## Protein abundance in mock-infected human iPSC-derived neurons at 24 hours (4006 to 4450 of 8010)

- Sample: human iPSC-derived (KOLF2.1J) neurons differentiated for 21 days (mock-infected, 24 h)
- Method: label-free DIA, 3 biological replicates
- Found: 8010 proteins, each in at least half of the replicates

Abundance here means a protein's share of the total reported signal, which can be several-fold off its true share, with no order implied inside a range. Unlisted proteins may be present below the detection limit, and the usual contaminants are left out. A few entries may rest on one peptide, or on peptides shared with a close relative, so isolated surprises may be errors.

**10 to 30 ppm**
AAAS; AAMP; ABCC1; ABHD17C; ABHD5; ACBD6; ACSF3; ACVR1B; AGO3; AHCTF1; AHDC1; AKAP1; AKR1B15/AKR1B10.
AKTIP; ALG11; AMZ2; ANAPC1; ANKLE2; ANKRD13B/ANKRD13D; ANO8; APC; ARFGAP3; ARFIP2; ARHGAP18; ARL5A/ARL5B; ARL6IP4.
ASAP2; ASCC1; ASF1A; ASTN2; ATG13; ATG16L1; ATG5; ATP11C; ATP13A2; ATP7A; BCCIP; BCHE; BDH2.
BET1; BICD1/BICD2; BIRC6; BLTP3A; BMS1; BPTF; BRIX1; BROX; BTAF1; BTBD8; C1QTNF4; CA11; CAMK4.
CBR3; CCDC134; CCM2; CCNK; CCS; CDC123; CDC27; CDC42BPA; CDK5RAP3; CDK9; CDKAL1; CFAP410; CHCHD1.
CHD7; CHMP2B; CHRNB2; CLCN5; CLU; CMTR1; CNOT11; CNOT7; COG1; COG4; COG5; COIL; COQ5.
CPEB2; CPPED1; CRADD; CRELD1; CTDNEP1; CTSZ; CTTNBP2; CUL7; CYP4X1; DCPS; DDHD1; DDX20; DEGS1.
DENND4B; DERA; DERL2; DESI1; DHPS; DHRS11; DHRS4/DHRS4L1; DIDO1; DIP2A; DKK3; DMAC2L; DNAJB12; DNAJC3.
DOP1B; DPF1; DPP6; DUS2; DUSP23; DYM; EFNA3; ELAPOR1; ELMO1; ELP2; ENGASE; EPB41L2; EPHA4.
EPHA5/EPHB4/EPHA8; ESRRB; EXOSC2; EXOSC9; FAM20B; FAM210B; FAM91A1; FARS2; FASTKD2; FBXL19; FBXO21; FBXO42; FBXO45.
FBXW9; FCHSD1; FHIT; FIG4; FKBP10; FKBP5; FKBP9; FLYWCH1/FLYWCH2; FRMD3; FTH1; FTSJ3; FUNDC1; FUT8.
GAB2; GALNT13/GALNT1; GAREM2; GCLM; GIT2; GLRX5; GNPAT; GNPDA2; GOLGB1; GRAMD4; GRK4; GSTK1; GTF3C4.
GUF1; HDAC4; HEATR3; HEATR5B; HERC2; HMGN5; HS2ST1; HS6ST1/HS6ST3; HSD17B8; ICA1L; INTS3; IPO11; ITCH.
JAG2; JAKMIP2; JAM2; KBTBD2; KCNAB2; KCTD21/KCTD1; KCTD7; KRTCAP2; LGI2; LHPP; LIMA1; LIMK2; LMF2.
LRRC41; LRRC8D; LSG1; LYPLAL1; MAK16; MAN1B1; MANBA; MANEAL; MAP4K3; MAP7D3; MAPDA; MAPK7; MARK4.
MBD3; MCAT; MDP1; MEPCE; MET; METTL17; METTL26; METTL5; MICOS10; MICU1; MICU3; MIEF1; MIOS.
MLLT11; MORF4L2; MRPL43; MRPL53; MRPS24; MRPS26; MSH3; MSTO1; MT-ATP8; MT-CYB; MTFP1; MTHFR; MTIF3.
MTPAP; MTRES1; MYD88; NAA40; NACC1; NAGLU; NAP1L5; NAPRT; NAV3; NDUFAF1; NDUFB8; NEFH; NELFA.
NFU1; NFXL1; NIFK; NKAIN1; NKIRAS1; NME7; NOC3L; NOL4L; NOP10; NOP9; NPTX1; NR2F6; NR6A1.
ODR4; OLFM2; OSBPL10; OTUD4; OXSM; PACC1; PALD1; PALM2AKAP2; PALS2; PANK3/PANK2; PARD6G; PATL1; PBLD.
PBX2/PBX3/PBX1; PCDH7; PDCD11; PEF1; PEG10; PFDN6; PGAP4; PGS1; PHACTR1; PHIP/BRWD1; PHKB; PHYHIP; PIK3CD.
PLEKHJ1; PLOD1; PMEL; POLG; POLR1A; POLR1F; POLR1G; POLR2G; POLR2I; POP1; PPIP5K1; PPP1R3D; PRKY/PRKX.
PRPF40B; PRUNE2; PSME1; PSMG2; PTGR2; PTP4A3; PTPRT; PTRHD1; PUM3; PURB; PWP2; QSOX2; RABL3.
RALGPS2; RASA2; RASSF2; RBFA; RBKS; RBM33; RCAN1; RCOR2; REEP6; RGS10; RGS17; RIDA; RIMS4.
RIOK3; RNF123; RPAP1; RPP40; RPUSD3; RRBP1; RSF1; RSRC2; SAT2; SBF2; SCAP; SCN1A; SCN2A.
SCN9A; SDC1; SDC3; SDHD; SDSL; SEMA3C; SEMA4B; SEMA4G; SENP3; SEPTIN4; SERPINB8; SF3B4; SFXN4.
SH2D3C; SH3PXD2A; SHF; SIN3A; SIRT5; SLC12A9; SLC16A1; SLC22A23; SLC25A29; SLC38A2; SLC4A7; SLC5A3; SLC9A1.
SLIT2; SLMAP; SMARCA1; SMARCC1; SNTB2; SPAG7; SPHK2; SPPL2B; SPRY4; SSU72; ST7; STAM2; STAT5B.
STIM1; STON2; STX16; STX18; SULF2; SUPT4H1; SYNJ2BP; SYVN1; TATDN1; TBC1D4; TBK1; TBL3; TCEAL5/TCEAL3.
TECPR2; TERF2; TGFBR1; THBS1; THEM4; THOC1; TIMM21; TIMM29; TLCD3B; TLE5; TMCC1; TMEM115; TMEM222.
TMEM94; TMEM9B/TMEM9; TOMM34; TOR2A; TP53RK; TPBGL; TRAF3; TRAPPC13; TRIM24; TRIM33; TRMT1; TRPT1; TRRAP.
TSPAN9; TST; TUBGCP2; TXLNG; UBAC2; UBE2J1; UBL5; UBQLN2; UBR3; UCKL1; UQCC2; USP35; USP48.
VASH1; VIRMA; VMA12; WARS2; WDR33; WDR36; WDR45B; WDR54; WDR91; WFS1; WRNIP1; WWP1/WWP2; XRN1.
YBEY; YES1; YRDC; YTHDF2; ZBTB8OS; ZC3HAV1L; ZDHHC3; ZDHHC5; ZNF346; ZNF512B; ZNF532; ZNF622; ZNF768.
ZNG1C/ZNG1F/ZNG1A/…; ZPR1; ZYG11B.